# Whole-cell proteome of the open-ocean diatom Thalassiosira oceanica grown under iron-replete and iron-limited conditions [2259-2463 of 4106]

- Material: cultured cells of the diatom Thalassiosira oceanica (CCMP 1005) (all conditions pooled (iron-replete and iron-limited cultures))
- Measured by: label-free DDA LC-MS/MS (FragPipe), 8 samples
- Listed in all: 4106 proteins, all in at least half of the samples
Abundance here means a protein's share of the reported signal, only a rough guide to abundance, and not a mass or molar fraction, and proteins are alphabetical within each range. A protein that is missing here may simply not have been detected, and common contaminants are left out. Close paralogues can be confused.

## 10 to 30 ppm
- EIF6 Eukaryotic translation initiation factor 6
- rpl20 50S ribosomal protein L20, chloroplastic
- THAOC_00127 NAD(P)-binding domain-containing protein
- THAOC_00198 RGS domain-containing protein
- THAOC_00205 Helicase ATP-binding domain-containing protein
- THAOC_00613 Thiaminase-2/PQQC domain-containing protein
- THAOC_00684 Uncharacterized protein
- THAOC_00705 MalT-like TPR region domain-containing protein
- THAOC_01040 Pseudouridine synthase RsuA/RluA-like domain-containing protein
- THAOC_01060 C-type lectin domain-containing protein
- THAOC_01332 B12-binding domain-containing protein
- THAOC_01333 AdoMet activation domain-containing protein
- THAOC_01582 Phospholipase/carboxylesterase/thioesterase domain-containing protein
- THAOC_01624 MHD domain-containing protein
- THAOC_01916 SHR-BD domain-containing protein
- THAOC_02012 TPR_REGION domain-containing protein
- THAOC_02284 Carbamoyl-phosphate synthase small subunit N-terminal domain-containing protein
- THAOC_02286 AAA+ ATPase domain-containing protein
- THAOC_02321 TPR_MLP1_2 domain-containing protein
- THAOC_02763 UBL3-like ubiquitin domain-containing protein
- THAOC_02795 ANK_REP_REGION domain-containing protein
- THAOC_02837 Proteasome alpha-type subunits domain-containing protein
- THAOC_02849 SURP motif domain-containing protein
- THAOC_03105 Uncharacterized protein
- THAOC_03164 ShKT domain-containing protein
- THAOC_03167 WH2 domain-containing protein
- THAOC_03225 Uncharacterized protein
- THAOC_03279 Clathrin/coatomer adaptor adaptin-like N-terminal domain-containing protein
- THAOC_03309 Cytochrome b561 bacterial/Ni-hydrogenase domain-containing protein
- THAOC_03346 Nudix hydrolase domain-containing protein
- THAOC_03375 Uncharacterized protein
- THAOC_03438 Uncharacterized protein
- THAOC_03460 Peptidase A1 domain-containing protein
- THAOC_03571 Peptidase S1 domain-containing protein
- THAOC_03790 MalT-like TPR region domain-containing protein
- THAOC_03857 Uncharacterized protein
- THAOC_04106 UDP-galactose transporter
- THAOC_04107 Beta_helix domain-containing protein
- THAOC_04170 NEDD8-activating enzyme E1 catalytic subunit
- THAOC_04302 EF-hand domain-containing protein
- THAOC_04717 Patched domain-containing protein
- THAOC_04781 Selenoprotein T
- THAOC_04807 PPIase cyclophilin-type domain-containing protein
- THAOC_04848 Uncharacterized protein
- THAOC_04933 Derlin
- THAOC_04955 Uncharacterized protein
- THAOC_04985 WD_REPEATS_REGION domain-containing protein
- THAOC_05042 7-dehydrocholesterol reductase
- THAOC_05643 F5/8 type C domain-containing protein
- THAOC_05683 Uncharacterized protein
- THAOC_05706 Uncharacterized protein
- THAOC_05773 Thioredoxin domain-containing protein
- THAOC_05936 PLAC8 family protein
- THAOC_06413 ANK_REP_REGION domain-containing protein
- THAOC_06415 Uncharacterized protein
- THAOC_06890 Uncharacterized protein
- THAOC_06995 DUF2237 domain-containing protein
- THAOC_07294 enoyl-CoA hydratase
- THAOC_07394 Ribulose-phosphate 3-epimerase
- THAOC_07424 RRM domain-containing protein
- THAOC_07566 Uncharacterized protein
- THAOC_07991 Uncharacterized protein
- THAOC_08015 Pre-mRNA-processing factor 19
- THAOC_08372 Methionine aminopeptidase 2
- THAOC_08483 Uncharacterized protein
- THAOC_08490 Uncharacterized protein
- THAOC_08612 HMG box domain-containing protein
- THAOC_09281 eIF-2B GDP-GTP exchange factor subunit epsilon
- THAOC_09380 Heterogeneous nuclear ribonucleoprotein Q acidic domain-containing protein
- THAOC_09508 Methyltransferase domain-containing protein
- THAOC_09509 VWFA domain-containing protein
- THAOC_09651 DUF4336 domain-containing protein
- THAOC_09759 Uncharacterized protein
- THAOC_09804 Vacuolar protein sorting-associated protein 29
- THAOC_09825 Plastid light harvesting protein
- THAOC_09887 DHHA2 domain-containing protein
- THAOC_10170 Uncharacterized protein
- THAOC_10282 Acyl-[acyl-carrier-protein] desaturase
- THAOC_10509 PAP_fibrillin domain-containing protein
- THAOC_10686 Catalase-peroxidase
- THAOC_10799 Uncharacterized protein
- THAOC_10910 Uncharacterized protein
- THAOC_10933 Protein ENHANCED DISEASE RESISTANCE 2 C-terminal domain-containing protein
- THAOC_10956 Eukaryotic translation initiation factor 4C
- THAOC_11086 Uncharacterized protein
- THAOC_11434 TFIIS N-terminal domain-containing protein
- THAOC_11469 Splicing factor subunit
- THAOC_11486 Peptidase M16C associated domain-containing protein
- THAOC_11872 Uncharacterized protein
- THAOC_12040 Uncharacterized protein
- THAOC_12210 LITAF domain-containing protein
- THAOC_12867 RGS domain-containing protein
- THAOC_12943 Aminoacyl-tRNA synthetase class Ia domain-containing protein
- THAOC_12970 Uncharacterized protein
- THAOC_13088 Methyltransferase type 11 domain-containing protein
- THAOC_13303 Uncharacterized protein
- THAOC_13514 RAB6-interacting golgin
- THAOC_13547 Charged multivesicular body protein 6
- THAOC_13592 GOLD domain-containing protein
- THAOC_13608 Uncharacterized protein
- THAOC_14214 PDZ_3 domain-containing protein
- THAOC_14756 Elong-fact-P_C domain-containing protein
- THAOC_14759 Phosphoglycolate phosphatase
- THAOC_15101 PSII_Pbs31 domain-containing protein
- THAOC_15247 MFS domain-containing protein
- THAOC_15327 Sulfotransferase domain-containing protein
- THAOC_15574 Carbohydrate-binding module family 96 domain-containing protein
- THAOC_15620 Amidohydrolase-related domain-containing protein
- THAOC_15697 Uncharacterized protein
- THAOC_15719 MAGE domain-containing protein
- THAOC_15822 T-complex protein 1 subunit eta
- THAOC_16058 Uncharacterized protein
- THAOC_16114 CoA-binding domain-containing protein
- THAOC_16348 Uncharacterized protein
- THAOC_16381 G-protein coupled receptors family 3 profile domain-containing protein
- THAOC_16443 Dynamin N-terminal domain-containing protein
- THAOC_16497 RxLR effector protein
- THAOC_16597 Cux N-terminal domain-containing protein
- THAOC_16656 Uncharacterized protein
- THAOC_16709 Uncharacterized protein
- THAOC_16864 HMG box domain-containing protein
- THAOC_17139 SET domain-containing protein
- THAOC_17312 Major facilitator superfamily (MFS) profile domain-containing protein
- THAOC_17354 Calcium/calmodulin-dependent protein kinase II association-domain domain-containing protein
- THAOC_17523 SEP domain-containing protein
- THAOC_17681 Uncharacterized protein
- THAOC_18234 Glutaredoxin domain-containing protein
- THAOC_18346 DUF1995 domain-containing protein
- THAOC_18771 Transmembrane protein
- THAOC_19271 DUF6824 domain-containing protein
- THAOC_19585 Protein RER1
- THAOC_19594 Mitochondrial carrier protein
- THAOC_19596 Tyrosine specific protein phosphatases domain-containing protein
- THAOC_20066 NAD(P)-binding domain-containing protein
- THAOC_20158 Uncharacterized protein
- THAOC_20159 Methyltransferase type 11 domain-containing protein
- THAOC_20181 NADH dehydrogenase [ubiquinone] flavoprotein 1, mitochondrial
- THAOC_20301 SH3 domain-containing protein
- THAOC_20624 Apple domain-containing protein
- THAOC_20868 2Fe-2S ferredoxin-type domain-containing protein
- THAOC_21105 Cyclopropane-fatty-acyl-phospholipid synthase
- THAOC_21285 PLCXc domain-containing protein
- THAOC_22283 Trypsin-like serine protease
- THAOC_22501 Uncharacterized protein
- THAOC_22899 EF-hand domain-containing protein
- THAOC_23188 SH3 domain-containing protein
- THAOC_23338 Polysaccharide biosynthesis protein C-terminal domain-containing protein
- THAOC_25354 HA domain-containing protein
- THAOC_25476 ADP,ATP carrier protein
- THAOC_25559 Ferredoxin
- THAOC_26285 EF-hand domain-containing protein
- THAOC_26560 Uncharacterized protein
- THAOC_27162 CIA30 domain-containing protein
- THAOC_27219 GTP cyclohydrolase II
- THAOC_27342 Uncharacterized protein
- THAOC_27877 Uncharacterized protein
- THAOC_28203 Cytochrome b5 heme-binding domain-containing protein
- THAOC_28337 Succinate dehydrogenase assembly factor 2, mitochondrial
- THAOC_28753 Uncharacterized protein
- THAOC_28761 Aminotran_1_2 domain-containing protein
- THAOC_28976 pyruvate kinase
- THAOC_30283 2-C-methyl-D-erythritol 2,4-cyclodiphosphate synthase
- THAOC_30880 DNA-directed RNA polymerase subunit beta
- THAOC_31174 Uncharacterized protein
- THAOC_31267 Peptidyl-prolyl cis-trans isomerase
- THAOC_31429 Matrin-type domain-containing protein
- THAOC_31669 Uncharacterized protein
- THAOC_32361 CHORD domain-containing protein
- THAOC_32675 Inhibitor_I29 domain-containing protein
- THAOC_32705 MHD domain-containing protein
- THAOC_32743 4Fe-4S ferredoxin-type domain-containing protein
- THAOC_32897 Chromo domain-containing protein
- THAOC_33157 alanine transaminase
- THAOC_33308 PRMT5 arginine-N-methyltransferase domain-containing protein
- THAOC_33717 Importin N-terminal domain-containing protein
- THAOC_34441 Transmembrane protein 231
- THAOC_34576 Glutathione peroxidase
- THAOC_34693 Queuosine salvage protein
- THAOC_34749 Aldehyde dehydrogenase domain-containing protein
- THAOC_34852 LRRNT_2 domain-containing protein
- THAOC_34900 UTP-monosaccharide-1-phosphate uridylyltransferase
- THAOC_34910 YHYH domain-containing protein
- THAOC_34934 Uncharacterized protein
- THAOC_34954 GH18 domain-containing protein
- THAOC_35026 Uncharacterized protein
- THAOC_35124 Protein kinase domain-containing protein
- THAOC_35409 Guanylate cyclase domain-containing protein
- THAOC_35533 Methyltransf_21 domain-containing protein
- THAOC_35677 Uncharacterized protein
- THAOC_35745 VWFA domain-containing protein
- THAOC_35809 P-type ATPase A domain-containing protein
- THAOC_36026 Autophagy-related protein
- THAOC_36171 Cation-transporting P-type ATPase N-terminal domain-containing protein
- THAOC_36196 J domain-containing protein
- THAOC_36416 DUF1995 domain-containing protein
- THAOC_36447 EF-hand domain-containing protein
- THAOC_36711 Uncharacterized protein
- THAOC_36713 Peptidase S1 domain-containing protein
- THAOC_36740 Uncharacterized protein
- THAOC_36954 Glycosyltransferase family 28 N-terminal domain-containing protein
- THAOC_37054 ER membrane protein complex subunit 3
- THAOC_37210 Translocon Sec61/SecY plug domain-containing protein
- THAOC_37214 BON domain-containing protein
- THAOC_37410 Polyribonucleotide nucleotidyltransferase
- THAOC_37810 leucine--tRNA ligase